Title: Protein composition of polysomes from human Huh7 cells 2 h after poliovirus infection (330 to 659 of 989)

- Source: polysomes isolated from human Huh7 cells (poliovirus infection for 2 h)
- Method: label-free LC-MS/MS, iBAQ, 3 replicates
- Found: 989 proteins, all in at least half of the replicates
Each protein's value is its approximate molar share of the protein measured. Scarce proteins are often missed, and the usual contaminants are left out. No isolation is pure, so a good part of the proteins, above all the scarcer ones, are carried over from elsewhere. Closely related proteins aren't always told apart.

ABCD3: 57 ppm; PNN: 56 ppm; CANX: 56 ppm; RBBP4: 56 ppm; POLR1G: 55 ppm; USP39: 55 ppm; RAB7A: 55 ppm; EEF1D: 54 ppm; SNRNP200: 54 ppm; PPIB: 54 ppm; EIF3D: 53 ppm; EXOSC6: 53 ppm; DPY30: 53 ppm; RPS27L: 53 ppm; PKM: 52 ppm.
RAB6A/RAB6B: 52 ppm; THOC6: 51 ppm; SQSTM1: 51 ppm; MRTO4: 51 ppm; HSP90AA1: 50 ppm; H1-3: 50 ppm; EFTUD2: 50 ppm; FXR2: 49 ppm; RALY: 49 ppm; MAPK14: 49 ppm; RBM3: 49 ppm; UTP23: 49 ppm; ERLIN2: 48 ppm; IGF2BP2: 48 ppm; PDCD11: 48 ppm.
ADAR: 47 ppm; EXOSC8: 47 ppm; TMEM109: 47 ppm; SEC61A1: 47 ppm; TCOF1: 46 ppm; SURF4: 45 ppm; DHX15: 45 ppm; DDX23: 45 ppm; LBR: 45 ppm; BCAS2: 45 ppm; SRSF10: 45 ppm; PRPF8: 44 ppm; TRMT61A: 44 ppm; FTSJ3: 44 ppm; EIF3B: 44 ppm.
SNRNP40: 43 ppm; SRSF11: 43 ppm; SLC25A13: 43 ppm; RRP8: 43 ppm; VAMP3/VAMP2: 42 ppm; BLM/RARS1: 42 ppm; U2AF2: 42 ppm; EIF3G: 42 ppm; NUFIP2: 42 ppm; DHCR24: 42 ppm; EEF2: 42 ppm; TMX2: 42 ppm; PSPC1: 42 ppm; DHX29: 42 ppm; REEP6/PGAM5: 40 ppm.
TBL2: 40 ppm; HNRNPDL: 40 ppm; ZCCHC17: 40 ppm; PLRG1: 40 ppm; BLVRA: 39 ppm; CRYAB: 39 ppm; MAGOH/MAGOHB: 39 ppm; CD2BP2: 38 ppm; RTN4: 38 ppm; ATAD3B: 38 ppm; ARL6IP4: 37 ppm; HS2ST1: 37 ppm; ZRANB2: 37 ppm; ACSL3: 36 ppm; PPP1CC: 36 ppm.
DDX52: 36 ppm; B4DLN1 (Mitochondrial dicarboxylate carrier): 36 ppm; TPD52L2: 36 ppm; SNRPC: 36 ppm; EIF3F: 35 ppm; DDX24: 35 ppm; RAD9B: 34 ppm; TECR: 34 ppm; SRRM1: 34 ppm; NES: 34 ppm; DDX17: 34 ppm; EIF3E: 33 ppm; ALDH1A1: 33 ppm; HSPB1: 33 ppm; ACIN1: 33 ppm.
TFRC: 33 ppm; XRN2: 32 ppm; H2AC6/H2AC25/H2AC4: 32 ppm; EIF4A3: 32 ppm; NONO: 32 ppm; ZFR: 31 ppm; KRT19: 31 ppm; TMCO1: 30 ppm; EXOSC10: 30 ppm; THRAP3: 30 ppm; DDX50: 29 ppm; MSMO1: 29 ppm; TRMT6: 29 ppm; RRP12: 28 ppm; EIF3A: 28 ppm.
LSM12: 28 ppm; RBMS1/LMOD1: 28 ppm; PYM1: 28 ppm; MCM7: 28 ppm; CLCN1: 28 ppm; STRBP: 28 ppm; THOC2: 28 ppm; TSR1: 27 ppm; EXOSC2: 27 ppm; GTPBP4: 27 ppm; PRPF6: 27 ppm; ATXN2L: 26 ppm; SLC38A2: 26 ppm; STT3B: 26 ppm; NIFK: 26 ppm.
RBM8A: 26 ppm; REXO4: 26 ppm; ATP1A1: 26 ppm; SNRNP70: 26 ppm; SRPK1: 26 ppm; YWHAE: 26 ppm; MATR3: 25 ppm; ALDH18A1: 25 ppm; EIF2S1: 25 ppm; STAU2: 25 ppm; CCDC124: 25 ppm; SLC39A14: 24 ppm; MARCKSL1: 24 ppm; TMEM33: 24 ppm; BSG: 24 ppm.
DNAJC9: 24 ppm; SRRM2: 24 ppm; ACTB: 24 ppm; SF3B3: 24 ppm; EXOSC7: 23 ppm; MYO1C: 23 ppm; MT1G: 23 ppm; DRG1: 23 ppm; ATL3: 23 ppm; EXOSC9: 23 ppm; EEF1B2: 23 ppm; EIF4G1: 23 ppm; NAP1L1: 22 ppm; RAB11B: 22 ppm; XRCC6: 22 ppm.
DECR1/CYP2A13: 22 ppm; TUBB3: 22 ppm; TRIM71: 21 ppm; TARDBP: 21 ppm; PAK1IP1: 21 ppm; LUC7L3: 21 ppm; VAPA: 21 ppm; RAB2A: 21 ppm; DDX6: 21 ppm; SUMF1: 21 ppm; P4HA1: 21 ppm; EIF3M: 20 ppm; EXOSC5: 20 ppm; NGDN: 20 ppm; EIF2D: 20 ppm.
UBAP2L: 20 ppm; NOMO2/NOMO3: 20 ppm; DAD1: 19 ppm; RBM42: 19 ppm; RFC4: 19 ppm; NDUFA4: 19 ppm; SUMO1: 19 ppm; THOC1: 18 ppm; SF3B6: 18 ppm; YWHAZ: 18 ppm; PPIG: 18 ppm; SEC61B: 18 ppm; CCT6A: 17 ppm; KRR1: 17 ppm; DNAJA1: 17 ppm.
SLTM: 17 ppm; POP1: 17 ppm; CFL1: 17 ppm; EXOSC4: 17 ppm; ERLIN1: 17 ppm; CMAS: 17 ppm; NOC3L: 17 ppm; EIF3C/EIF3CL: 17 ppm; CASK: 17 ppm; RRP15: 16 ppm; IL18: 16 ppm; SNURF: 16 ppm; SSR1: 16 ppm; FDFT1: 16 ppm; ATP6V1A: 16 ppm.
DAP3/DAP: 16 ppm; HSD17B4: 16 ppm; THOC5: 16 ppm; EIF3I: 16 ppm; FLOT1: 16 ppm; CPSF6: 16 ppm; FEN1: 16 ppm; KPNA4: 15 ppm; COIL: 15 ppm; ACTR3: 15 ppm; COPG1: 15 ppm; PRPF40A: 15 ppm; H2AX/H2AC1/H2AC21: 15 ppm; SART1: 15 ppm; CWC15: 15 ppm.
KLHL9/LARS1: 15 ppm; KNOP1: 14 ppm; HTRA3: 14 ppm; ABCE1: 14 ppm; PSMC2: 14 ppm; EIF3L: 14 ppm; SLC3A2: 14 ppm; YWHAG: 14 ppm; NOP53: 14 ppm; THOC3: 14 ppm; DDX20: 14 ppm; SCD: 14 ppm; MTREX: 14 ppm; CKB: 14 ppm; ACTG1: 14 ppm.
LARP4B: 13 ppm; ERGIC1: 13 ppm; RUVBL1: 13 ppm; MTNR1A: 13 ppm; VCP: 13 ppm; RFC1: 13 ppm; HSPA6/HSPA7: 13 ppm; FLOT2: 13 ppm; SURF6: 13 ppm; MAP1A: 13 ppm; FLNA: 13 ppm; OLA1: 13 ppm; NUMA1: 13 ppm; TMEM43: 13 ppm; MLEC: 13 ppm.
CCT4: 13 ppm; TOMM22: 13 ppm; LIG3: 12 ppm; RACGAP1: 12 ppm; DEK: 12 ppm; GEMIN2: 12 ppm; DDX27: 12 ppm; MYL12A/MYL12B/MYL9: 12 ppm; DDX56: 12 ppm; MTCH2: 12 ppm; ESYT1: 12 ppm; GNB1: 12 ppm; MYH9: 12 ppm; SMARCC1: 12 ppm; EMC9/MRPL11: 12 ppm.
PUM3: 12 ppm; UBA6: 11 ppm; VRK2: 11 ppm; CORO1C: 11 ppm; APEH/ETFA: 11 ppm; SREK1: 11 ppm; NCALD: 11 ppm; DNAJC13: 11 ppm; ZCCHC4: 11 ppm; RRP7A: 11 ppm; TUBB4A: 11 ppm; PRRC2A: 11 ppm; RPS6KA3: 11 ppm; SRPRB: 11 ppm; CCDC47: 11 ppm.
BACC1: 11 ppm; GGA1/STOML2: 10 ppm; LMAN2: 10 ppm; ATXN10: 10 ppm; SEC22B: 10 ppm; MT-CO2: 10 ppm; MED19: 10 ppm; PPIA: 10 ppm; ARRB1: 10 ppm; ACTL6A: 10 ppm; PRRC2C: 9.9 ppm; GNL2: 9.9 ppm; SF3B1: 9.9 ppm; FIP1L1: 9.9 ppm; XRCC5: 9.9 ppm.
HSD17B11: 9.8 ppm; DDX55: 9.7 ppm; RGPD3/RGPD4/RGPD8/…: 9.6 ppm; MXRA5: 9.6 ppm; SEC13: 9.5 ppm; RAE1: 9.4 ppm; PSMD1: 9.4 ppm; DERL1: 9.4 ppm; MCM4: 9.2 ppm; FMR1: 9.2 ppm; FAM120A: 9.2 ppm; AP3D1: 9 ppm; CSNK2A2: 8.9 ppm; CSE1L: 8.8 ppm; PON2: 8.8 ppm.
UGT2B10/ATP5F1C: 8.8 ppm; SF3B2: 8.8 ppm; ZNF326: 8.8 ppm; NUP205: 8.6 ppm; MRPS27/IP6K1: 8.5 ppm; SPOUT1: 8.5 ppm; CCT2: 8.5 ppm; ELOVL1: 8.4 ppm; FAF2: 8.4 ppm; RFC2: 8.3 ppm; GAS2L3: 8.2 ppm; LMNB1: 8.2 ppm; CRB1: 8.2 ppm; BAZ1B: 8.1 ppm; SKIC8: 8 ppm.
ZC3H18: 7.8 ppm; NXF1: 7.7 ppm; BCLAF1: 7.7 ppm; ALDOC: 7.7 ppm; CYP51A1: 7.7 ppm; PKP2: 7.7 ppm; CTNND1: 7.6 ppm; DUSP9: 7.6 ppm; ZC3H15: 7.5 ppm; PLD3: 7.5 ppm; PLEC: 7.5 ppm; NUP42: 7.4 ppm; PKHD1: 7.4 ppm; TMED9: 7.4 ppm; EHD1: 7.4 ppm.